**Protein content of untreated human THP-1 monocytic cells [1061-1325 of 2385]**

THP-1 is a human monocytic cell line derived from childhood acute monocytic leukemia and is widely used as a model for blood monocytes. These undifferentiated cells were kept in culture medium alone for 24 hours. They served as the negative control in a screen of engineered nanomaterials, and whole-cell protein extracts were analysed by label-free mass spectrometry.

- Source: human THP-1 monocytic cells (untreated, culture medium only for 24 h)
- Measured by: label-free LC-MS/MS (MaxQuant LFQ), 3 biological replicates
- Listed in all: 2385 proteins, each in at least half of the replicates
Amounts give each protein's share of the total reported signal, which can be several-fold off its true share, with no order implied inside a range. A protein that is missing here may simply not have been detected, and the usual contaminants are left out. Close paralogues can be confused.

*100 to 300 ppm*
Aldehyde dehydrogenase X, mitochondrial (ALDH1B1); AP-1 complex subunit mu-1 (AP1M1); AP-3 complex subunit beta-1 (AP3B1); Core-binding factor subunit beta (CBFB); CD44 antigen (CD44); Cytoskeleton-associated protein 5 (CKAP5); Cellular retinoic acid-binding protein 1 (CRABP1); Cathepsin D (CTSD); Differentially expressed in FDCP 6 homolog (DEF6); Developmentally-regulated GTP-binding protein 1 (DRG1); Early endosome antigen 1 (EEA1); Fructose-1,6-bisphosphatase 1 (FBP1); High affinity immunoglobulin epsilon receptor subunit gamma (FCER1G); 3-mercaptopyruvate sulfurtransferase (MPST); Monofunctional C1-tetrahydrofolate synthase, mitochondrial (MTHFD1L); NADH dehydrogenase [ubiquinone] 1 alpha subcomplex subunit 13 (NDUFA13); NAD(P)H dehydrogenase [quinone] 1 (NQO1); Phospholipase A-2-activating protein (PLAA); NADPH--cytochrome P450 reductase (POR); Serine/threonine-protein phosphatase PP1-beta catalytic subunit (PPP1CB); Protein arginine N-methyltransferase 1 (PRMT1); Myeloblastin (PRTN3); PC4 and SFRS1-interacting protein (PSIP1).
RalBP1-associated Eps domain-containing protein 1 (REPS1); Non-secretory ribonuclease (RNASE2); Large ribosomal subunit protein uL16 (RPL10/RPL10L); Ribonucleoside-diphosphate reductase large subunit (RRM1); Mitochondrial dicarboxylate carrier (SLC25A10); SWI/SNF complex subunit SMARCC2 (SMARCC2); C-Jun-amino-terminal kinase-interacting protein 4 (SPAG9); Serine/arginine-rich splicing factor 11 (SRSF11); Tubulin-folding cofactor B (TBCB); Thimet oligopeptidase (THOP1); Mitochondrial import receptor subunit TOM22 homolog (TOMM22); Thioredoxin domain-containing protein 17 (TXNDC17); Protein unc-45 homolog A (UNC45A); Vacuolar protein sorting-associated protein 4B (VPS4B).

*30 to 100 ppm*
Aladin (AAAS); Fatty acid CoA ligase Acsl3 (ACSL3); ADP-dependent glucokinase (ADPGK); Proteasomal ubiquitin receptor ADRM1 (ADRM1); Aminoacyl tRNA synthase complex-interacting multifunctional protein 2 (AIMP2); Adenylate kinase isoenzyme 1 (AK1); GTP:AMP phosphotransferase AK3, mitochondrial (AK3); AP-2 complex subunit beta (AP2B1); ADP-ribosylation factor 1 (ARF1/ARF3); ADP-ribosylation factor GTPase-activating protein 2 (ARFGAP2); Rho GTPase-activating protein 17 (ARHGAP17); AT-rich interactive domain-containing protein 1A (ARID1A); Ubiquitin-like-conjugating enzyme ATG3 (ATG3); ATP synthase F(0) complex subunit e, mitochondrial (ATP5ME); ATP synthase F(0) complex subunit f, mitochondrial (ATP5MF/PTCD1); V-type proton ATPase subunit d 1 (ATP6V0D1); V-type proton ATPase subunit H (ATP6V1H).
Ataxin-10 (ATXN10); Lipid droplet-regulating VLDL assembly factor AUP1 (AUP1); Bromodomain adjacent to zinc finger domain protein 1A (BAZ1A); BH3-interacting domain death agonist (BID); Biliverdin reductase A (BLVRA); BRO1 domain-containing protein BROX (BROX); Transcription factor BTF3 homolog 4 (BTF3L4); Calcium/calmodulin-dependent protein kinase type II subunit delta (CAMK2D); Cysteine--tRNA ligase, cytoplasmic (CARS1); Carbonyl reductase [NADPH] 1 (CBR1); Coiled-coil domain-containing protein 88B (CCDC88B); Centromere protein F (CENPF); Centrosomal protein of 170 kDa (CEP170); Chitinase domain-containing protein 1 (CHID1); CLIP-associating protein 2 (CLASP2); Methylosome subunit pICln (CLNS1A); CCHC-type zinc finger nucleic acid binding protein (CNBP).
Bifunctional coenzyme A synthase (COASY); COP9 signalosome complex subunit 4 (COPS4); COP9 signalosome complex subunit 8 (COPS8); Cytochrome c oxidase subunit 6C (COX6C); Carboxypeptidase M (CPM); Copine-2 (CPNE2); Cleavage and polyadenylation specificity factor subunit 1 (CPSF1); Cleavage and polyadenylation specificity factor subunit 3 (CPSF3); Carnitine O-palmitoyltransferase 1, liver isoform (CPT1A); Casein kinase II subunit alpha (CSNK2A1/CSNK2A3); Casein kinase II subunit beta (CSNK2B); Cysteine and glycine-rich protein 1 (CSRP1); Cleavage stimulation factor subunit 2 (CSTF2); Protein CutA (CUTA); Cytoplasmic FMR1-interacting protein 1 (CYFIP1/CYFIP2); Dolichyl-diphosphooligosaccharide--protein glycosyltransferase subunit DAD1 (DAD1); Deoxycytidine kinase (DCK).
DDRGK domain-containing protein 1 (DDRGK1); ATP-dependent RNA helicase DDX18 (DDX18); ATP-dependent RNA helicase DDX3Y (DDX3Y); DnaJ homolog subfamily A member 2 (DNAJA2); DnaJ homolog subfamily C member 3 (DNAJC3); Docking protein 2 (DOK2); Cytoplasmic dynein 1 light intermediate chain 1 (DYNC1LI1); Probable rRNA-processing protein EBP2 (EBNA1BP2); Enhancer of mRNA-decapping protein 4 (EDC4); Translation initiation factor eIF2B subunit epsilon (EIF2B5); Eukaryotic translation initiation factor 3 subunit D (EIF3D); Eukaryotic translation initiation factor 3 subunit H (EIF3H); Elongin-C (ELOC); ER membrane protein complex subunit 1 (EMC1); Epidermal growth factor receptor substrate 15 (EPS15); Endoplasmic reticulum aminopeptidase 1 (ERAP1); S-formylglutathione hydrolase (ESD).
Extended synaptotagmin-2 (ESYT2); Exosome complex component 10 (EXOSC10); Exosome complex component MTR3 (EXOSC6); FAS-associated factor 2 (FAF2); Constitutive coactivator of PPAR-gamma-like protein 1 (FAM120A); Peptidyl-prolyl cis-trans isomerase FKBP2 (FKBP2); Peptidyl-prolyl cis-trans isomerase FKBP4 (FKBP4); GTPase-activating protein and VPS9 domain-containing protein 1 (GAPVD1); Transcriptional repressor p66-beta (GATAD2B); Glutamate--cysteine ligase regulatory subunit (GCLM); ATPase GET3 (GET3); Glutamine--fructose-6-phosphate aminotransferase [isomerizing] 1 (GFPT1); Gamma-glutamylcyclotransferase (GGCT); Glutathione hydrolase 1 proenzyme (GGT1); Guanine nucleotide-binding protein G(i) subunit alpha-3 (GNAI3); N-acetylglucosamine-6-sulfatase (GNS); GRIP1-associated protein 1 (GRIPAP1).
Gasdermin-D (GSDMD); Glutathione synthetase (GSS); Glutathione S-transferase kappa 1 (GSTK1); Glutathione S-transferase Mu 1 (GSTM1/GSTM4); Histone H2A type 1-C (H2AC6/H2AC25/H2AC4); 5'-deoxynucleotidase HDDC2 (HDDC2); Adenosine 5'-monophosphoramidase HINT2 (HINT2); Hydroxymethylglutaryl-CoA synthase, cytoplasmic (HMGCS1); Non-histone chromosomal protein HMG-14 (HMGN1); Heterogeneous nuclear ribonucleoprotein F (HNRNPF); Hippocalcin-like protein 1 (HPCAL1); Very-long-chain 3-oxoacyl-CoA reductase (HSD17B12); Heat shock 70 kDa protein 4L (HSPA4L); Integrin alpha-5 (ITGA5); Integrin alpha-M (ITGAM); Integrin beta-1 (ITGB1); Inositol 1,4,5-trisphosphate-gated calcium channel ITPR1 (ITPR1).
Importin subunit alpha-4 (KPNA3); Lymphocyte-specific protein 1 (LSP1); Microtubule-actin cross-linking factor 1, isoforms 1/2/3/4/5 (MACF1); Protein mago nashi homolog 2 (MAGOHB/MAGOH); Mesencephalic astrocyte-derived neurotrophic factor (MANF); Mitogen-activated protein kinase 14 (MAPK14); Methionine aminopeptidase 2 (METAP2); Proliferation marker protein Ki-67 (MKI67); Mannosyl-oligosaccharide glucosidase (MOGS); DNA mismatch repair protein Msh6 (MSH6); Cytochrome c oxidase subunit 2 (MT-CO2); Unconventional myosin-Ig (MYO1G); Unconventional myosin-VI (MYO6); N-alpha-acetyltransferase 50 (NAA50); Nicotinamide phosphoribosyltransferase (NAMPT); RNA cytidine acetyltransferase (NAT10); Condensin complex subunit 1 (NCAPD2).
Protein NDRG1 (NDRG1); NADH dehydrogenase [ubiquinone] flavoprotein 3, mitochondrial (NDUFV3); Serine/threonine-protein kinase Nek9 (NEK9); H/ACA ribonucleoprotein complex subunit 2 (NHP2); Neurolysin, mitochondrial (NLN); BOS complex subunit NOMO2 (NOMO2/NOMO3); 28S rRNA (cytosine(4447)-C(5))-methyltransferase (NOP2); Nuclear pore complex protein Nup155 (NUP155); Nuclear pore complex protein Nup98-Nup96 (NUP98); Opioid growth factor receptor (OGFR); Succinyl-CoA:3-ketoacid coenzyme A transferase 1, mitochondrial (OXCT1); Protein PBDC1 (PBDC1); Programmed cell death protein 6 (PDCD6); PDZ and LIM domain protein 1 (PDLIM1); PDZ and LIM domain protein 7 (PDLIM7); Xaa-Pro dipeptidase (PEPD); Pescadillo homolog (PES1).
Glycerol-3-phosphate phosphatase (PGP); 5'-3' exonuclease PLD4 (PLD4); Protein PML (PML); Mitochondrial-processing peptidase subunit beta (PMPCB); Polyribonucleotide nucleotidyltransferase 1, mitochondrial (PNPT1); Peptidyl-prolyl cis-trans isomerase E (PPIE); Protein phosphatase 3 catalytic subunit alpha (PPP3CA); U4/U6 small nuclear ribonucleoprotein Prp4 (PRPF4); Ribose-phosphate pyrophosphokinase 2 (PRPS2); Phosphoserine aminotransferase (PSAT1); Proteasome subunit beta type-3 (PSMB3); 26S proteasome non-ATPase regulatory subunit 12 (PSMD12); 26S proteasome non-ATPase regulatory subunit 13 (PSMD13); Tyrosine-protein phosphatase non-receptor type 11 (PTPN11); Pyrroline-5-carboxylate reductase 2 (PYCR2); Nicotinate-nucleotide pyrophosphorylase [carboxylating] (QPRT); Ras-related protein Rab-27A (RAB27A).
Ras-related protein Rab-44 (RAB44); Ras-related protein Rab-8A (RAB8A); Rab-like protein 6 (RABL6); UV excision repair protein RAD23 homolog A (RAD23A); DNA repair protein RAD50 (RAD50); RNA-binding protein 12 (RBM12); RNA-binding protein 15 (RBM15); RNA-binding protein 28 (RBM28); RNA-binding protein 4 (RBM4); RNA-binding protein 8A (RBM8A); Regulator of chromosome condensation (RCC1); Transforming protein RhoA (RHOA); Replication protein A 70 kDa DNA-binding subunit (RPA1); Ribulose-phosphate 3-epimerase (RPE); Large ribosomal subunit protein eL24 (RPL24); Small ribosomal subunit protein eS21 (RPS21); Ribonucleoside-diphosphate reductase subunit M2 (RRM2).
Ribosome biogenesis regulatory protein homolog (RRS1); Phosphatidylinositol-3-phosphatase SAC1 (SACM1L); U4/U6.U5 tri-snRNP-associated protein 1 (SART1); Protein SCAF11 (SCAF11); Protein transport protein Sec23B (SEC23B); Protein transport protein Sec24C (SEC24C); Translocation protein SEC63 homolog (SEC63); SH3 domain-binding protein 1 (SH3BP1); Signal-induced proliferation-associated protein 1 (SIPA1); Monocarboxylate transporter 4 (SLC16A3); Neutral amino acid transporter B(0) (SLC1A5); Tricarboxylate transport protein, mitochondrial (SLC25A1); Mitochondrial 2-oxoglutarate/malate carrier protein (SLC25A11); SWI/SNF-related matrix-associated actin-dependent regulator of chromatin subfamily D member 2 (SMARCD2); Structural maintenance of chromosomes flexible hinge domain-containing protein 1 (SMCHD1); Sorting nexin-1 (SNX1); Sorting nexin-27 (SNX27).
Sorting nexin-5 (SNX5); Sorting nexin-6 (SNX6); Signal recognition particle receptor subunit alpha (SRPRA); Translocon-associated protein subunit delta (SSR4); Serine-threonine kinase receptor-associated protein (STRAP); Succinate--CoA ligase [ADP/GDP-forming] subunit alpha, mitochondrial (SUCLG1); Small ubiquitin-related modifier 1 (SUMO1); SUN domain-containing protein 2 (SUN2); Serine/threonine-protein kinase TAO3 (TAOK3); Tapasin (TAPBP); Tubulin-specific chaperone E (TBCE); Treacle protein (TCOF1); Tudor domain-containing protein 7 (TDRD7); Transforming growth factor-beta-induced protein ig-h3 (TGFBI); THUMP domain-containing protein 1 (THUMPD1); Mitochondrial import inner membrane translocase subunit Tim13 (TIMM13); Mitochondrial import inner membrane translocase subunit TIM44 (TIMM44).
Calcium load-activated calcium channel (TMCO1); Transmembrane emp24 domain-containing protein 4 (TMED4); Mitochondrial import receptor subunit TOM34 (TOMM34); Transformer-2 protein homolog alpha (TRA2A); E3 ubiquitin/ISG15 ligase TRIM25 (TRIM25); Tubulin gamma-1 chain (TUBG1/TUBG2); Twinfilin-2 (TWF2); U2 snRNP-associated SURP motif-containing protein (U2SURP); UDP-N-acetylhexosamine pyrophosphorylase-like protein 1 (UAP1L1); Ubiquitin-like modifier-activating enzyme 7 (UBA7); Ubiquitin-conjugating enzyme E2 variant 2 (UBE2V2); Nucleolar transcription factor 1 (UBTF); UDP-glucose 6-dehydrogenase (UGDH); Uridine 5'-monophosphate synthase (UMPS); Ubiquitin carboxyl-terminal hydrolase 14 (USP14); Ubiquitin carboxyl-terminal hydrolase 7 (USP7); Vacuolar protein-sorting-associated protein 36 (VPS36).
Serine/threonine-protein kinase VRK1 (VRK1); Xaa-Pro aminopeptidase 1 (XPNPEP1); Exportin-7 (XPO7); YLP motif-containing protein 1 (YLPM1); Zinc finger CCCH domain-containing protein 11A (ZC3H11A); Zinc finger CCCH domain-containing protein 15 (ZC3H15); Zinc finger protein ZPR1 (ZPR1).